## Galactosylgalactosylxylosylprotein 3-beta-glucuronosyltransferase 3 (B3gat3) in Mus musculus

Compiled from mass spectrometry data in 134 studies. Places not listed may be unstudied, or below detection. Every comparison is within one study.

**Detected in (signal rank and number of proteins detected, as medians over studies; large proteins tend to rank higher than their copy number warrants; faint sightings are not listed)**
- Purkinje cells | rank 930 of 2600 (1 study)
- astrocytes | rank 1800 of 6800 (2 studies, 940 to 2600)
- forebrain excitatory neurons | rank 1800 of 4700 (1 study)
- hippocampal CA pyramidal cell layer | rank 1700 of 3800 (1 study)
- dorsal root ganglion | rank 2600 of 8800 (2 studies)
- primary neurons | rank 2700 of 9200 (1 study)
- cortical cultures | rank 1900 of 4200 (1 study)
- podocytes | rank 2300 of 5500 (2 studies, 1900 to 2700)
- blood myeloid cells | rank 2600 of 6000 (1 study)
- liver-recruited macrophages | rank 2300 of 4600 (1 study)
- cortical cultures (Mus musculus with Human alphaherpesvirus 1) | rank 2200 of 4100 (1 study)
- brain endothelial cells | rank 2700 of 5500 (3 studies, 2300 to 3000)
- pancreatic islets | rank 3300 of 8400 (3 studies, 3000 to 5000)
- cortical neurons | rank 2800 of 6000 (3 studies, 2100 to 3700)
- glomeruli | rank 3700 of 9700 (1 study)
- cortex | rank 3200 of 6700 (1 study)
- thalamus | rank 3700 of 8800 (1 study)
- hippocampal neurons | rank 3500 of 8000 (1 study)
- pancreatic cancer organoids | rank 2900 of 5100 (1 study)
- hepatocytes | rank 3600 of 7100 (2 studies, 2800 to 4400)
- prefrontal cortex | rank 3400 of 6200 (3 studies, 2400 to 3600)
- MIN6 cells | rank 3900 of 8300 (1 study)
- kidney tubules | rank 3500 of 6600 (1 study)
- microglia | rank 3500 of 6300 (5 studies, 2900 to 6100)
- bEnd.3 cells | rank 3200 of 5300 (2 studies, 2600 to 3800)
- retina | rank 3700 of 6700 (4 studies, 3200 to 3700)
- embryonic stem cells | rank 3800 of 7200 (1 study)
- epididymal white adipose tissue | rank 3700 of 6700 (2 studies, 3300 to 4200)
- hippocampus | rank 3800 of 6700 (9 studies, middle half 3300 to 4400)
- brown adipose tissue | rank 3900 of 7000 (2 studies, 3600 to 4300)
- cerebral cortex | rank 4000 of 7000 (3 studies, 3700 to 4600)
- liver | rank 3800 of 6400 (21 studies, middle half 2800 to 4600)
- MutuDC cells | rank 3800 of 6400 (1 study)
- gonadal adipose tissue | rank 3900 of 6400 (1 study)
- spinal cord stem cell cultures | rank 3400 of 4900 (1 study)
- brain | rank 4000 of 6800 (16 studies, middle half 3800 to 4300)
- cerebellum | rank 3800 of 6000 (3 studies, 2900 to 4500)
- hypothalamus | rank 4000 of 6700 (2 studies, 3800 to 4300)
- forebrain | rank 4300 of 7600 (1 study)
- cultured microglia | rank 4200 of 7000 (1 study)
- splenic red pulp macrophages | rank 4000 of 6400 (1 study)
- gonadal white adipocytes | rank 4500 of 7600 (1 study)
- Neuro-2a cells | rank 4400 of 7200 (2 studies, 4300 to 4500)
- peritoneal macrophages | rank 4300 of 6800 (1 study)
- kidney | rank 4300 of 6700 (5 studies, 3100 to 4700)
- subcutaneous white adipose tissue | rank 4100 of 6100 (3 studies, 3800 to 4300)
- BV-2 cells | rank 4800 of 8100 (1 study)
- fibroblasts | rank 4800 of 7900 (1 study)
- cytotoxic T cells | rank 4400 of 6600 (1 study)
- NSC-34 cells | rank 4300 of 6300 (1 study)
- embryonic fibroblasts | rank 4800 of 7700 (5 studies, 3900 to 6100)
- cortical astrocytes | rank 4500 of 6500 (1 study)
- muscle stem cells | rank 4600 of 6900 (1 study)
- stomach | rank 4700 of 7100 (1 study)
- large intestine | rank 4800 of 7300 (1 study)
- CD8+ T cells | rank 4700 of 6700 (1 study)
- subcutaneous adipose tissue | rank 5400 of 8700 (1 study)
- visceral adipose tissue | rank 5400 of 8700 (1 study)
- striatum | rank 5300 of 8300 (2 studies, 5100 to 5600)
- lung | rank 6100 of 9100 (3 studies, 4700 to 6700)
- testis | rank 6000 of 8600 (1 study)

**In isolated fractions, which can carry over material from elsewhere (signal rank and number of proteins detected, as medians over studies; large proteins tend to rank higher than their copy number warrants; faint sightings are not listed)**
- 8661 pancreatic cancer cells, culture medium | rank 670 of 2600 (1 study)
- retina, membranes | rank 980 of 4200 (1 study)

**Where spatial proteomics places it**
- Golgi apparatus | kidney
- golgi apparatus | liver

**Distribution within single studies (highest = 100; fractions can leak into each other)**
- podocytes 100, mesangial cells 23, glomerular endothelial cells 21
- dorsal root ganglion 100, dorsal spinal cord 84
- fractions of 4T1 cells: motile vesicles 100, 2800 g pellet 93, small extracellular vesicles 29, blebbisomes 21, down to large extracellular vesicles 20

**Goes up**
- primary B cells from mouse lymph nodes, activated in culture; rapamycin vs no rapamycin, both with anti-IgM + anti-CD40 + IL-4: 4.5-fold (n=3)
- primary CD4+ T cells from mice transduced with an empty vector; CD3/CD28 activation for 48 h vs non-stimulated, empty vector: 1.7-fold (n=4)
- mouse embryonic fibroblasts and early iPSC colonies during reprogramming with Yamanaka factors; CYLD-deficient vs wild-type, day 3 of reprogramming: 2.3-fold (n=3)
- mouse embryonic stem cells (E14TG2a) differentiated towards epiblast-like cells; 72 h of epiblast-like cell induction vs untreated: 1.7-fold (n=4)
- livers of 5-week-old HyD-LIR flox/flox mice; hepatocyte-specific HyD-LIR-Venus expression (Alb-Cre) vs HyD-LIR flox/flox control without Cre: 1.7-fold
- cytoplasmic fraction of livers from 3-month-old C57BL/6 mice; hepatocyte-specific Atg7 knockout vs control: 1.9-fold
- liver of adult male CD2F1 mice; C26 tumour-bearing cachexia vs PBS control, both vehicle-treated: 1.5-fold (n=4)
- CD11b-positive microglia isolated from cerebrum of mice; APP NL-G-F knock-in vs wild type, 12 months old: 1.7-fold (n=3)
- subcutaneous white adipose tissue of adult male C57BL/6 mice; high-fat diet vs control diet: 1.6-fold (n=6)
- subcutaneous white adipose tissue of adult male C57BL/6 mice; high-fat diet in low responders vs control diet: 1.7-fold (n=5)
- in vitro polarised CD4+ T cells from spleen and lymph nodes of mice; HDAC1 knockout vs wild type, under classical Th2 polarisation: 1.3-fold (n=4)

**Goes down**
- primary B cells from mouse lymph nodes; activated vs naive: 3-fold (n=3)
- B cells purified from lymph nodes of adult C57BL/6 mice; anti-IgM + anti-CD40 (40 h) vs naive: 2.9-fold (n=3)
- brown adipose tissue of adult male C57BL/6J mice; diet-induced obesity (high-fat diet) vs normal chow control: 3.1-fold (n=6)
- CD8+ T cells from wild-type mice; CD3/CD28 stimulation for 48 h vs not stimulated, Foxk1 knockout: 1.6-fold (n=4)
- kidney of adult male C57Bl6 mice; 30% caloric restriction vs ad libitum feeding, both with vehicle: quantified only in ad libitum (n=5)
- cultured primary mouse mast cells; IL-4 and IL-33 vs untreated: 1.5-fold (n=4)

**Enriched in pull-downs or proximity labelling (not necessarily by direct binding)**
- lysosome immunoprecipitates from liver of adult mice; LysoTag (L+) lysosome IP vs control (L-) IP: 84-fold (n=3)

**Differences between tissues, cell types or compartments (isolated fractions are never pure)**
- extracellular vesicles from mouse 4T1 breast cancer cells; MoVes vs small EVs: 3.9-fold higher (n=3)
- extracellular vesicles from mouse 4T1 breast cancer cells; MoVes vs large EVs: 4.3-fold higher (n=3)
- Mus musculus; isolated brain endothelial cells vs full brain tissue: 3.8-fold higher (n=4)
- Mus musculus; podocytes vs endothelial cells: 4.7-fold higher (n=5)